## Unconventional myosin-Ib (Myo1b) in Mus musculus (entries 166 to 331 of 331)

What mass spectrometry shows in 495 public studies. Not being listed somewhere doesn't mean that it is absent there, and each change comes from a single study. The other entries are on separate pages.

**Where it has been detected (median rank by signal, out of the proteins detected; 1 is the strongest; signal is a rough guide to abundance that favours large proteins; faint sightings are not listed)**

3T3-L1 adipocytes: rank 2000 of 3000 (1 study)
right ventricle: rank 2600 of 4800 (2 studies, 2200 to 2900)
frontal cortex: rank 2800 of 5400 (2 studies, 2500 to 3000)
cerebral cortex: rank 2700 of 5000 (13 studies, middle half 1300 to 3300)
bone marrow: rank 3300 of 7600 (2 studies, 2000 to 4700)
left ventricle: rank 2700 of 4800 (3 studies, 2100 to 3000)
cortical GFP-negative cells: rank 2500 of 3900 (2 studies, 2200 to 2800)
microglia: rank 3100 of 6100 (8 studies, middle half 2200 to 3400)
C2C12 myotubes: rank 3000 of 5400 (2 studies, 1700 to 4200)
KPK cells: rank 2500 of 3700 (1 study)
cortex: rank 3000 of 5400 (2 studies, 1900 to 4100)
spleen: rank 3700 of 8100 (7 studies, 1900 to 5500)
intestine: rank 3600 of 7600 (3 studies, 1400 to 4700)
soleus muscle: rank 3100 of 5000 (3 studies, 2500 to 3400)
IMG microglial cells: rank 4000 of 8300 (1 study)
cerebellum: rank 3600 of 6300 (6 studies, 2100 to 3900)
quadriceps muscle: rank 3100 of 4700 (2 studies, 2800 to 3400)
hippocampal neurons: rank 3800 of 7300 (2 studies, 3700 to 4000)
cultured hippocampal neurons: rank 3000 of 4400 (1 study)
small intestine epithelium: rank 3200 of 4900 (1 study)
thymus: rank 4100 of 7900 (2 studies, 3300 to 4900)
astrocytes: rank 4000 of 6800 (2 studies, 3800 to 4200)
hypothalamus: rank 4000 of 6700 (4 studies, 3600 to 4400)
C2C12 cells: rank 4400 of 7200 (1 study)
kidney tubules: rank 4300 of 6600 (1 study)
peritoneal macrophages: rank 4700 of 6800 (1 study)
blood progenitor cells: rank 5200 of 8300 (1 study)
spinal cord macrophages: rank 5800 of 8400 (1 study)

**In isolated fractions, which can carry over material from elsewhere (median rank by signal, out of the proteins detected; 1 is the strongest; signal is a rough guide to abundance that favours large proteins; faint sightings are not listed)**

dermal microvascular endothelial cells, extracellular vesicles: rank 37 of 3300 (1 study)
lung, integral membranes: rank 67 of 2200 (1 study)
lung, nuclear extract: rank 190 of 7400 (1 study)
placenta, extracellular vesicles: rank 82 of 1200 (1 study)
4T1 cells, big extracellular vesicles: rank 60 of 620 (1 study)
lung, extracellular vesicles: rank 150 of 2600 (1 study)
4T1 cells, extracellular vesicles: rank 130 of 1100 (1 study)
lung, insoluble fraction: rank 190 of 2000 (1 study)
MC3T3-E1 cells, matrix vesicles: rank 180 of 1600 (1 study)
lens, membranes: rank 92 of 330 (1 study)
lung, soluble fraction: rank 270 of 1900 (1 study)
embryonic stem cells, mitotic chromosomes: rank 390 of 3100 (1 study)
frontal cortex, synaptosomes: rank 440 of 3000 (1 study)
leptotene/zygotene spermatocytes, chromatin: rank 380 of 1700 (1 study)
neocortex, 80S ribosomes: rank 450 of 2200 (1 study)
cerebral cortex, synaptoneurosomes: rank 950 of 8600 (1 study)
liver, post-nuclear supernatant: rank 640 of 3800 (1 study)
pancreas, soluble fraction: rank 670 of 4000 (1 study)
liver, nuclear extract: rank 940 of 6500 (1 study)
brain, extracellular vesicles: rank 720 of 3700 (1 study)
liver, mitochondria: rank 560 of 2200 (1 study)
neocortex, polysomes: rank 540 of 2000 (1 study)
primary myoblasts, cytoplasm: rank 820 of 3800 (1 study)
brain, membranes: rank 930 of 3900 (3 studies, 630 to 1200)
brown adipose tissue, mitochondria: rank 1000 of 4300 (1 study)
cerebral cortex, cytosol: rank 1400 of 8200 (1 study)
liver, cytoplasm: rank 1300 of 6600 (1 study)
pluripotent stem cells, chromatin: rank 1200 of 5600 (1 study)
small intestinal epithelial cells, membranes: rank 1400 of 6400 (1 study)
stem cells, chromatin: rank 1300 of 4600 (1 study)
cerebral cortex, synaptosomes: rank 1800 of 8100 (1 study)

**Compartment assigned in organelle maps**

plasma membrane: cortical neurons, E14TG2a cells

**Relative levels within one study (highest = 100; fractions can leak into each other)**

mesangial cells 100, glomerular endothelial cells 1, podocytes 1
liver 100, kidney 32, brain 28
lung 100
blastocyst 100, morula 52, 8-cell embryo 41, 4-cell embryo 18, down to late 1-cell embryo 14
cultured microglia 100, microglia 52, BV-2 cells 5
liver 100, kidney 36, brain 33
lung 100, stomach 23, liver 19, gonadal adipose tissue 18, down to heart 6
sciatic nerve 100, paw skin 59, dorsal root ganglion 45, dorsal spinal cord 14
fractions of neural stem cells: nucleus 100, whole 47, cytosol 20
frontal cortex 100, tectum 70, striatum 69, olfactory bulb 61, down to septum 41
fractions of 4T1 cells: large extracellular vesicles 100, blebbisomes 94, small extracellular vesicles 42, 2800 g pellet 27, down to motile vesicles 26

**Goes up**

8-cell embryo vs 4-cell embryo, in mouse oocytes and preimplantation embryos: 2.1-fold (n=3)
CRM12 C. rodentium-attached cells (6 dpi) vs uninfected, in EpCAM+ colonic epithelial cells sorted from distal colon of C57BL/6 mice: 1.3-fold (n=3)
CYLD-deficient vs wild-type, day 3 of reprogramming, in mouse embryonic fibroblasts and early iPSC colonies during reprogramming with Yamanaka factors: 1.7-fold (n=3)
2i + LIF medium vs serum + LIF medium, in 46C mouse embryonic stem cells: 1.9-fold (n=2)
COX10 knockout vs wild type, in gastrocnemius muscle of adult male mice: 1.6-fold (n=3)
LPS (24 h) vs untreated, in wild type cells, in immortalized adult-derived mouse microglial (IMG) cells: 1.7-fold (n=3)
LPS (24 h) vs untreated, in Kdm5b knockout cells, in immortalized adult-derived mouse microglial (IMG) cells: 1.9-fold (n=3)
unilateral ureteral obstruction vs sham operation, in kidney of adult mice: 2.8-fold (n=5)
4 weeks vs 1 week of age, in liver of C57BL/6J mice: 1.9-fold (n=10)
p62 T352A knock-in vs p62 wild type, both with hepatocyte Atg7 knockout, in cytoplasmic fraction of livers from 3-month-old C57BL/6 mice: 3.9-fold
long-acting glucagon analogue vs vehicle, chow diet, in liver of mice: 1.7-fold (n=4)
alectinib vs DMSO, in mouse lung tumor-derived cells expressing Eml4-Alk variant 1: 2.6-fold (n=4)
lorlatinib vs DMSO, in mouse lung tumor-derived cells expressing Eml4-Alk variant 1: 3.3-fold (n=4)
morula vs 8-cell embryo, in mouse oocytes and pre-implantation embryos, zona pellucida removed: quantified only in Morula (n=2)
Erk1 R84H vs wild-type Erk1, day 1, in NIH3T3 mouse fibroblast stable clones expressing human Erk1: 1.7-fold (n=3)
Erk1 R84H vs wild-type Erk1, day 3, in NIH3T3 mouse fibroblast stable clones expressing human Erk1: 1.9-fold (n=3)
postnatal day 5 vs day 2, in oocytes isolated from mouse ovaries: 2.5-fold (n=6)
postnatal day 10 vs day 5, in oocytes isolated from mouse ovaries: 2.6-fold (n=6)
postnatal day 15 vs day 10, in oocytes isolated from mouse ovaries: 4.8-fold (n=6)
cerulein-induced acute pancreatitis vs sham, in pancreas of mice: 1.8-fold (n=6)
24 h 2D culture of primary hepatocytes vs whole liver, in primary hepatocytes isolated from liver of adult male C57BL/6NTac mice and 2D-cultured vs liver of adult male C57BL/6NTac mice: 5.6-fold (n=8)
high-fat diet, L-NAME and chronic hypoxia vs standard chow diet, in right ventricle of adult mice: 1.7-fold (n=4)
chronic hypoxia vs standard chow diet (normoxia), in right ventricle of adult mice: 1.6-fold (n=4)
chronic hypoxia added to high-fat diet and L-NAME vs high-fat diet and L-NAME alone, in right ventricle of adult mice: 1.6-fold (n=5)

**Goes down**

low-quality vs standard-quality feeder layer, medium at 16 h, in conditioned medium of lethally irradiated mouse 3T3-J2 fibroblast feeder cells: 2.9-fold (n=3)
trametinib plus nintedanib (7 days) vs untreated, in secreted proteins in concentrated culture supernatant of mouse 9091 pancreatic cancer cells: 1.8-fold (n=3)
obese vs lean mice, ultracentrifugation-isolated AdEVs, in adipocyte-derived extracellular vesicles from epididymal white adipose tissue of male C57BL/6J mice, isolated by ultracentrifugation: 4.2-fold (n=4)
blastocyst vs full-grown oocyte, in blastocysts from C57BL/6J female x PWK/PhJ male mice, cultured in vitro from 8-cell embryos vs full-grown oocytes of C57BL/6J female mice: 3-fold (n=2)
GATA-2 -77 enhancer mutant vs wild type, in FACS-sorted blood progenitor cells from mice: 1.5-fold (n=3)
4 weeks vs 1 week of age, in brain of C57BL/6J mice: 1.8-fold (n=9)
epithelial Dhps deletion vs floxed control, both infected with Citrobacter rodentium, in isolated colonic epithelial cells of mice: 2.5-fold (n=3)
C. rodentium-attached vs non-attached cells, wild-type infection at 6 dpi, in EpCAM+ colonic epithelial cells sorted from distal colon of C57BL/6 mice: 2.1-fold (n=3)
C. rodentium-attached vs non-attached cells, CRM12 infection at 6 dpi, in EpCAM+ colonic epithelial cells sorted from distal colon of C57BL/6 mice: 1.6-fold (n=3)
day 3 vs day 0 of reprogramming, wild-type, in mouse embryonic fibroblasts and early iPSC colonies during reprogramming with Yamanaka factors: 2.9-fold (n=3)
day 3 vs day 0 of reprogramming, CYLD-deficient, in mouse embryonic fibroblasts and early iPSC colonies during reprogramming with Yamanaka factors: 2.2-fold (n=3)
48 h of epiblast-like cell induction vs untreated, in mouse embryonic stem cells (E14TG2a) differentiated towards epiblast-like cells: 1.7-fold (n=4)
72 h of epiblast-like cell induction vs untreated, in mouse embryonic stem cells (E14TG2a) differentiated towards epiblast-like cells: 1.6-fold (n=4)
serum/LIF steady state vs 2iL ground state, in mouse E14Tg2a embryonic stem cells: 1.8-fold (n=3)
epiblast-like stem cells (72 h) vs 2iL ground state, in mouse E14Tg2a embryonic stem cells: 1.6-fold (n=3)
2iL to serum/LIF for 3 days vs 2iL, in mouse E14Tg2a embryonic stem cells: 1.6-fold (n=3)
72 h vs 0 h, in mouse embryonic stem cell-derived gastruloids: 1.5-fold (n=3)
96 h vs 0 h, in mouse embryonic stem cell-derived gastruloids: 1.5-fold (n=3)
heterozygous Chchd10 mutant knock-in vs wild type, in heart tissue of mice: 1.4-fold (n=4)
Kdm5b knockout pool vs wild type, in immortalized adult-derived mouse microglial (IMG) cells: 1.8-fold (n=3)
differentiated enterocyte-like state (Wnt inhibition with IWP-2) vs crypt-like state (Wnt stimulation with CHIR99021), in mini-gut organoids grown from mouse Lgr5+ intestinal stem cells in Matrigel: 3.7-fold (n=3)
differentiated (Wnt inhibition, IWP-2) vs crypt-like (Wnt stimulation, CHIR99021), in mini-gut organoids grown in Matrigel from mouse Lgr5+ intestinal stem cells: 3.7-fold (n=3)
4 weeks vs 1 week of age, in kidney of C57BL/6J mice: 2-fold (n=10)
K6W-Ub transgenic vs wild type, at postnatal day 1, in whole lenses of postnatal day 1 C57BL/6J mice: 1.5-fold (n=3)
DEN-induced tumor vs saline-treated liver, in mitochondria isolated from liver of adult C3H/HeJ mice: 1.9-fold (n=8)
DEN-induced tumor vs nontumor tissue of DEN-treated mice, in mitochondria isolated from liver of adult C3H/HeJ mice: 1.6-fold (n=9)
hepatocyte-specific HyD-LIR-Venus expression (Alb-Cre) vs HyD-LIR flox/flox control without Cre, in livers of 5-week-old HyD-LIR flox/flox mice: 2-fold
IMT vs vehicle, both on a chow diet, in ultrapure mitochondria isolated from liver of adult male C57BL/6N mice on a chow diet: 1.6-fold (n=3)
hepatocyte Tsc1 knockout with RagA GTP vs wild type, in livers of adult female mice after 24 h fasting: 1.4-fold (n=4)
hepatocyte-specific Atg7 knockout vs control, in cytoplasmic fraction of livers from 3-month-old C57BL/6 mice: 1.6-fold
high-fat diet vs normal chow diet, in liver of mice: 1.6-fold (n=8)
bleomycin vs saline, in Vcan heterozygous mice, in lung tissue of mice: 1.9-fold (n=3)
bleomycin (21 days) vs PBS, in wild type, in lung of adult C57BL/6J mice: 1.4-fold (n=3)
APP NL-G-F knock-in vs wild type, 12 months old, in CD11b-positive microglia isolated from cerebrum of mice: 1.7-fold (n=3)
4F mini-oocytes (day 21) vs in vivo fully grown oocytes, in oocyte-like cells (mini-oocytes) induced in culture from mouse embryonic stem cells vs fully grown oocytes collected from ovaries of mice: 16-fold (n=3)
8F mini-oocytes (day 21) vs in vivo fully grown oocytes, in oocyte-like cells (mini-oocytes) induced in culture from mouse embryonic stem cells vs fully grown oocytes collected from ovaries of mice: 6.1-fold (n=3)
postnatal day 21 vs day 15, in oocytes isolated from mouse ovaries: 2.1-fold (n=6)
ERK inhibitor (24 h) vs DMSO, in primary myoblasts isolated from mouse gastrocnemius muscle and expanded in culture: 2-fold (n=3)
spared nerve injury vs sham surgery, 14 days after, in sciatic nerve of 4-week-old male mice: 1.5-fold (n=6)
early pachytene vs zygotene spermatocytes, in sorted male germ cells from mouse testis: 1.7-fold (n=3)
early diplotene vs late pachytene spermatocytes, in sorted male germ cells from mouse testis: 10-fold (n=3)

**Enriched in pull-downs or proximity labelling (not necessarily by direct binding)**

GFP-Eps8 pull-down vs GFP alone, both treated with 50 µM CK-666 for 1 h, in anti-GFP pull-downs from mouse CAD cells: quantified only in Eps8 CK-666 (n=5)
Mta2-GFP pull-down vs untagged control pull-down, in anti-GFP pull-downs from nuclear extracts of mouse E14 embryonic stem cells: 5.4-fold (n=3, technical repeats)
Zbtb2-FLAG pull-down vs untagged wild-type control pull-down, in anti-FLAG pull-downs from nuclear lysates of mouse E14 embryonic stem cells grown in serum-LIF for 48 h: 3.2-fold (n=3)
HDAC6 pull-down in wild-type vs HDAC6 knockout cells, both treated with MG132, in anti-HDAC6 pull-downs from mouse fibroblast cells: 2.4-fold (n=3)
APEX2-CCNF biotinylation with biotin-phenol vs without biotin-phenol, in streptavidin pull-downs from mouse N2a cells stably expressing myc-APEX2-CCNF: 13-fold (n=3)

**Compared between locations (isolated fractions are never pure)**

big EVs vs small EVs, in Mus musculus 4T1 cells: 6-fold higher (n=3)
MoVes vs large EVs, in extracellular vesicles from mouse 4T1 breast cancer cells: 4.4-fold lower (n=3)
brain capillary fraction vs whole brain lysate, in Mus musculus: 8.1-fold higher (n=4)
isolated brain endothelial cells vs full brain tissue, in Mus musculus: 4.5-fold higher (n=4)
cerebellum vs frontal cortex, in Mus musculus: 1.8-fold lower (n=8)
tuft cells vs secretory progenitors and deep crypt secretory cells, in Mus musculus: 5.7-fold higher (n=3)
cTECs vs mTECs, in Mus musculus: 1.4-fold lower (n=3)
distal vs proximal colon epithelium, in Mus musculus: 1.6-fold lower (n=4)
dorsal spinal cord vs dorsal root ganglia, in Mus musculus: 3.1-fold lower (n=6)
RFP-positive vs reporter-negative cells, in FACS-sorted cells from mouse embryonic stem cell-derived gastruloids: 2.5-fold higher (n=3)
hippocampus vs cerebral cortex, in Mus musculus: 3.5-fold lower (n=16)
villi vs crypts, both pair-fed, in Mus musculus: 1.7-fold lower (n=7)
kidney vs liver, ZT4, in Mus musculus nuclear extract: 4-fold lower (n=3)
kidney vs liver, ZT7, in Mus musculus nuclear extract: 6.5-fold lower (n=3)
liver vs brain, in Mus musculus: 3.5-fold higher (n=2)
liver vs brain, in Mus musculus: 3-fold higher (n=2)
lung vs kidney, in Mus musculus: quantified only in lung (n=3)
lung vs liver, in Mus musculus membranes: 32-fold higher (n=3)
lung vs liver, ZT7, in Mus musculus nuclear extract: 2.6-fold higher (n=3)
lung vs liver, ZT10, in Mus musculus nuclear extract: 4-fold higher (n=3)
mesangial cells vs endothelial cells, in Mus musculus: 130-fold higher (n=5)
nucleus vs whole cell input, in mouse neural stem cells: 2-fold higher (n=4)
nucleus vs cytosol, in mouse neural stem cells: 4.5-fold higher (n=4)
tendon vs central muscle, in soleus muscle of mice, dissected into parts: 2.1-fold higher (n=4)

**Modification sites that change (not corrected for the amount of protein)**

S548 phosphorylation (P46735): 32 °C vs 37 °C, both in 350 mOsm/l medium, in quiescent primary lung fibroblasts from mice, grown to confluence in culture: 4.9-fold lower (n=2)